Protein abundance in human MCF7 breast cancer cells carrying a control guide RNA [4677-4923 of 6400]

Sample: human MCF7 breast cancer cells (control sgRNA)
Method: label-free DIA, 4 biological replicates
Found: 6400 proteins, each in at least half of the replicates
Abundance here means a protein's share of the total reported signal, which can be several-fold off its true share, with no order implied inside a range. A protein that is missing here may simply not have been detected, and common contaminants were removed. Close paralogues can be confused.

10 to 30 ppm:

| gene | description |
| --- | --- |
| ABCC1 | Multidrug resistance-associated protein 1 |
| ABCC4 | ATP-binding cassette sub-family C member 4 |
| ACTR6 | Actin-related protein 6 |
| ADAP1 | Arf-GAP with dual PH domain-containing protein 1 |
| ADIPOR1 | Adiponectin receptor protein 1 |
| AFTPH | Aftiphilin |
| AGFG2 | Arf-GAP domain and FG repeat-containing protein 2 |
| ALG13 | UDP-N-acetylglucosamine transferase subunit ALG13 |
| ANKMY2 | Ankyrin repeat and MYND domain-containing protein 2 |
| ANKRD16 | Ankyrin repeat domain-containing protein 16 |
| AP4E1 | AP-4 complex subunit epsilon-1 |
| AP5Z1 | AP-5 complex subunit zeta-1 |
| ARB2A | Cotranscriptional regulator ARB2A |
| ARHGAP18 | Rho GTPase-activating protein 18 |
| ARHGAP8 | Rho GTPase-activating protein 8 |
| ARHGEF5 | Rho guanine nucleotide exchange factor 5 |
| ARID4A | AT-rich interactive domain-containing protein 4A |
| ARL2BP | ADP-ribosylation factor-like protein 2-binding protein |
| BAG2 | BAG family molecular chaperone regulator 2 |
| BANP | Protein BANP |
| BCKDHB | 2-oxoisovalerate dehydrogenase subunit beta, mitochondrial |
| BCL2L13 | Bcl-2-like protein 13 |
| BCL3 | B-cell lymphoma 3 protein |
| BLTP3A | Bridge-like lipid transfer protein family member 3A |
| BSDC1 | BSD domain-containing protein 1 |
| C19orf47 | Uncharacterized protein C19orf47 |
| C1orf174 | UPF0688 protein C1orf174 |
| C4orf17 | Uncharacterized protein C4orf17 |
| CA5B | Carbonic anhydrase 5B, mitochondrial |
| CACUL1 | CDK2-associated and cullin domain-containing protein 1 |
| CAMSAP2 | Calmodulin-regulated spectrin-associated protein 2 |
| CAPN7 | Calpain-7 |
| CBARP | Voltage-dependent calcium channel beta subunit-associated regulatory protein |
| CCNC | Cyclin-C |
| CCND3 | G1/S-specific cyclin-D3 |
| CDC37L1 | Hsp90 co-chaperone Cdc37-like 1 |
| CDCA5 | Sororin |
| CDK16 | Cyclin-dependent kinase 16 |
| CDKN2AIP | CDKN2A-interacting protein |
| CDKN2C | Cyclin-dependent kinase 4 inhibitor C |
| CEBPB | CCAAT/enhancer-binding protein beta |
| CERS5 | Ceramide synthase 5 |
| CNOT4 | CCR4-NOT transcription complex subunit 4 |
| CNPY4 | Protein canopy homolog 4 |
| COL18A1 | Collagen alpha-1(XVIII) chain |
| COMMD5 | COMM domain-containing protein 5 |
| COPS7B | COP9 signalosome complex subunit 7b |
| COQ9 | Ubiquinone biosynthesis protein COQ9, mitochondrial |
| CREBBP | CREB-binding protein |
| CRTAP | Cartilage-associated protein |
| CRYZL1 | Quinone oxidoreductase-like protein 1 |
| CYP4F11 | Cytochrome P450 4F11 |
| DCTD | Deoxycytidylate deaminase |
| DCUN1D4/DCUN1D5 | DCN1-like protein 4 |
| DDX55 | ATP-dependent RNA helicase DDX55 |
| DHX32 | Putative pre-mRNA-splicing factor ATP-dependent RNA helicase DHX32 |
| DHX57 | Putative ATP-dependent RNA helicase DHX57 |
| DIAPH2 | Protein diaphanous homolog 2 |
| DNAJC21 | DnaJ homolog subfamily C member 21 |
| DPH1 | 2-(3-amino-3-carboxypropyl)histidine synthase subunit 1 |
| EED | Polycomb protein EED |
| EIF4ENIF1 | Eukaryotic translation initiation factor 4E transporter |
| ENTPD2 | Ectonucleoside triphosphate diphosphohydrolase 2 |
| EPHA1 | Ephrin type-A receptor 1 |
| EXOC6B | Exocyst complex component 6B |
| FAM133B | Protein FAM133B |
| FAM3A | Protein FAM3A |
| FAM76B | Protein FAM76B |
| FASTKD5 | FAST kinase domain-containing protein 5, mitochondrial |
| FGD4 | FYVE, RhoGEF and PH domain-containing protein 4 |
| FN3K | Fructosamine-3-kinase |
| FNTA | Protein farnesyltransferase/geranylgeranyltransferase type-1 subunit alpha |
| FOCAD | Focadhesin |
| FOXJ3 | Forkhead box protein J3 |
| FTL | Ferritin light chain |
| FXN | Frataxin, mitochondrial |
| GALNT4 | Polypeptide N-acetylgalactosaminyltransferase 4 |
| GGA3 | ADP-ribosylation factor-binding protein GGA3 |
| GLIPR2 | Golgi-associated plant pathogenesis-related protein 1 |
| GOLGA7B/GOLGA7 | Golgin subfamily A member 7B |
| GOSR1 | Golgi SNAP receptor complex member 1 |
| GRAMD4 | GRAM domain-containing protein 4 |
| GTF2H3 | General transcription factor IIH subunit 3 |
| GTPBP3 | 5-taurinomethyluridine-[tRNA] synthase subunit GTPB3, mitochondrial |
| H6PD | GDH/6PGL endoplasmic bifunctional protein |
| HDAC6 | Protein deacetylase HDAC6 |
| HIRA | Protein HIRA |
| HIRIP3 | HIRA-interacting protein 3 |
| HMG20B | SWI/SNF-related matrix-associated actin-dependent regulator of chromatin subfamily E member 1-related |
| HMGN3 | High mobility group nucleosome-binding domain-containing protein 3 |
| HNMT | Histamine N-methyltransferase |
| IFIT5 | Interferon-induced protein with tetratricopeptide repeats 5 |
| IKBKB | Inhibitor of nuclear factor kappa-B kinase subunit beta |
| IMPACT | Protein IMPACT |
| INPP5K | Inositol polyphosphate 5-phosphatase K |
| IPO13 | Importin-13 |
| ITFG1 | T-cell immunomodulatory protein |
| JUNB | Transcription factor JunB |
| KDM5A | Lysine-specific demethylase 5A |
| KDSR | 3-ketodihydrosphingosine reductase |
| KEAP1 | Kelch-like ECH-associated protein 1 |
| KIAA1671 | Uncharacterized protein KIAA1671 |
| KIF1C | Kinesin-like protein KIF1C |
| KNTC1 | Kinetochore-associated protein 1 |
| LDHD | Probable D-lactate dehydrogenase, mitochondrial |
| LENG1 | Leukocyte receptor cluster member 1 |
| LIPA | Lysosomal acid lipase/cholesteryl ester hydrolase |
| LRCH4 | Leucine-rich repeat and calponin homology domain-containing protein 4 |
| LTV1 | Protein LTV1 homolog |
| MANBAL | Protein MANBAL |
| MAP2K7 | Dual specificity mitogen-activated protein kinase kinase 7 |
| MAP3K2 | Mitogen-activated protein kinase kinase kinase 2 |
| MAP3K3/MAP3K2 | Mitogen-activated protein kinase kinase kinase 3 |
| MARVELD2 | MARVEL domain-containing protein 2 |
| MED8 | Mediator of RNA polymerase II transcription subunit 8 |
| METTL17 | Ribosome assembly protein METTL17, mitochondrial |
| MEX3C | RNA-binding E3 ubiquitin-protein ligase MEX3C |
| MFF | Mitochondrial fission factor |
| MGRN1 | E3 ubiquitin-protein ligase MGRN1 |
| MISP3 | Uncharacterized protein MISP3 |
| MLST8 | Target of rapamycin complex subunit LST8 |
| MON1B | Vacuolar fusion protein MON1 homolog B |
| MPV17 | Mitochondrial inner membrane protein Mpv17 |
| MTCL2 | Microtubule cross-linking factor 2 |
| MYO1E | Unconventional myosin-Ie |
| NCOR1 | Nuclear receptor corepressor 1 |
| NDE1 | Nuclear distribution protein nudE homolog 1 |
| NEPRO | Nucleolus and neural progenitor protein |
| NME6 | Nucleoside diphosphate kinase 6 |
| NME7 | Nucleoside diphosphate kinase homolog 7 |
| NMRAL1 | NmrA-like family domain-containing protein 1 |
| NOMO1 | BOS complex subunit NOMO1 |
| NR3C1 | Glucocorticoid receptor |
| NSD2 | Histone-lysine N-methyltransferase NSD2 |
| NUMBL | Numb-like protein |
| OR2A2 | Olfactory receptor 2A2 |
| OXNAD1 | Oxidoreductase NAD-binding domain-containing protein 1 |
| PAK1 | Serine/threonine-protein kinase PAK 1 |
| PALS2 | Protein PALS2 |
| PATJ | InaD-like protein |
| PDXP | Chronophin |
| PEX3 | Peroxisomal biogenesis factor 3 |
| PGPEP1 | Pyroglutamyl-peptidase 1 |
| PHACTR2 | Phosphatase and actin regulator 2 |
| PHC2 | Polyhomeotic-like protein 2 |
| PHKA2 | Phosphorylase b kinase regulatory subunit alpha, liver isoform |
| PHKB | Phosphorylase b kinase regulatory subunit beta |
| PIK3CB | Phosphatidylinositol 4,5-bisphosphate 3-kinase catalytic subunit beta isoform |
| PIK3R4 | Phosphoinositide 3-kinase regulatory subunit 4 |
| PINX1 | PIN2/TERF1-interacting telomerase inhibitor 1 |
| PKP2 | Plakophilin-2 |
| PLEKHG3 | Pleckstrin homology domain-containing family G member 3 |
| POGK | Pogo transposable element with KRAB domain |
| POLR1F | DNA-directed RNA polymerase I subunit RPA43 |
| POLR2I | DNA-directed RNA polymerase II subunit RPB9 |
| POLRMT | DNA-directed RNA polymerase, mitochondrial |
| POU2F1 | POU domain, class 2, transcription factor 1 |
| PPIP5K2 | Inositol hexakisphosphate and diphosphoinositol-pentakisphosphate kinase 2 |
| PPP2CB | Serine/threonine-protein phosphatase 2A catalytic subunit beta isoform |
| PRKAR1B | cAMP-dependent protein kinase type I-beta regulatory subunit |
| PROM2 | Prominin-2 |
| PTCD1 | Pentatricopeptide repeat-containing protein 1, mitochondrial |
| PTRH1 | Peptidyl-tRNA hydrolase |
| PXDN | Peroxidasin homolog |
| QSOX2 | Sulfhydryl oxidase 2 |
| RAB15 | Ras-related protein Rab-15 |
| RBM7 | RNA-binding protein 7 |
| REPS2/REPS1 | RalBP1-associated Eps domain-containing protein 2 |
| RETREG2 | Reticulophagy regulator 2 |
| RMND5A | E3 ubiquitin-protein transferase RMND5A |
| RNF126 | E3 ubiquitin-protein ligase RNF126 |
| RNF223 | RING finger protein 223 |
| RPS6KA5 | Ribosomal protein S6 kinase alpha-5 |
| RPUSD2 | Pseudouridylate synthase RPUSD2 |
| SCFD2 | Sec1 family domain-containing protein 2 |
| SDC1 | Syndecan-1 |
| SDE2 | Splicing regulator SDE2 |
| SDR39U1 | Epimerase family protein SDR39U1 |
| SESN2 | Sestrin-2 |
| SH3BP4 | SH3 domain-binding protein 4 |
| SIVA1 | Apoptosis regulatory protein Siva |
| SLBP | Histone RNA hairpin-binding protein |
| SLC27A6 | Long-chain fatty acid transport protein 6 |
| SLC39A9 | Zinc transporter ZIP9 |
| SLMAP | Sarcolemmal membrane-associated protein |
| SLU7 | Pre-mRNA-splicing factor SLU7 |
| SMC5 | Structural maintenance of chromosomes protein 5 |
| SNX15 | Sorting nexin-15 |
| SNX8 | Sorting nexin-8 |
| SOS1 | Son of sevenless homolog 1 |
| SPTY2D1 | Protein SPT2 homolog |
| SRCAP | Helicase SRCAP |
| STXBP1 | Syntaxin-binding protein 1 |
| STXBP4 | Syntaxin-binding protein 4 |
| STXBP5 | Syntaxin-binding protein 5 |
| SUMF1 | Formylglycine-generating enzyme |
| SUPT7L | STAGA complex 65 subunit gamma |
| SYNRG | Synergin gamma |
| SYTL5 | Synaptotagmin-like protein 5 |
| TADA3 | Transcriptional adapter 3 |
| TAF6L | TAF6-like RNA polymerase II p300/CBP-associated factor-associated factor 65 kDa subunit 6L |
| TAF8 | Transcription initiation factor TFIID subunit 8 |
| TAF9B | Transcription initiation factor TFIID subunit 9B |
| TCEA2 | Transcription elongation factor A protein 2 |
| TDP1 | Tyrosyl-DNA phosphodiesterase 1 |
| TEDC1 | Tubulin epsilon and delta complex protein 1 |
| TJAP1 | Tight junction-associated protein 1 |
| TMC4 | Voltage-gated chloride channel TMC4 |
| TMEM128 | Transmembrane protein 128 |
| TMEM147 | BOS complex subunit TMEM147 |
| TMEM201 | Transmembrane protein 201 |
| TMEM208 | Transmembrane protein 208 |
| TMEM237 | Transmembrane protein 237 |
| TMEM238 | Transmembrane protein 238 |
| TMEM45B | Transmembrane protein 45B |
| TNRC6A | Trinucleotide repeat-containing gene 6A protein |
| TRAM1 | Translocating chain-associated membrane protein 1 |
| TRAPPC1 | Trafficking protein particle complex subunit 1 |
| TRAPPC12 | Trafficking protein particle complex subunit 12 |
| TRIM3 | Tripartite motif-containing protein 3 |
| TRIM32 | E3 ubiquitin-protein ligase TRIM32 |
| TRIM4 | E3 ubiquitin-protein ligase TRIM4 |
| TRIP10 | Cdc42-interacting protein 4 |
| TSEN34 | tRNA-splicing endonuclease subunit Sen34 |
| TTF2 | Transcription termination factor 2 |
| TYSND1 | Peroxisomal leader peptide-processing protease |
| UHRF2 | E3 ubiquitin-protein ligase UHRF2 |
| ULK3 | Serine/threonine-protein kinase ULK3 |
| UPK3BL1/UPK3BL2 | Uroplakin-3b-like protein 1 |
| USP12 | Ubiquitin carboxyl-terminal hydrolase 12 |
| VPS13C | Intermembrane lipid transfer protein VPS13C |
| WASHC2C | WASH complex subunit 2C |
| WDR20 | WD repeat-containing protein 20 |
| WDR41 | WD repeat-containing protein 41 |
| WDR6 | tRNA (34-2'-O)-methyltransferase regulator WDR6 |
| XRN1 | 5'-3' exoribonuclease 1 |
| ZBTB21 | Zinc finger and BTB domain-containing protein 21 |
| ZBTB7B | Zinc finger and BTB domain-containing protein 7B |
| ZC3H7B | Zinc finger CCCH domain-containing protein 7B |
| ZNF280C | Zinc finger protein 280C |
| ZNF330 | Zinc finger protein 330 |
| ZNF512 | Zinc finger protein 512 |
| ZNF703 | Zinc finger protein 703 |
| ZNF787 | Zinc finger protein 787 |
| ZNF800 | Zinc finger protein 800 |
| ZNHIT2 | Zinc finger HIT domain-containing protein 2 |
| ZWINT | Outer kinetochore KNL1 complex subunit ZWINT |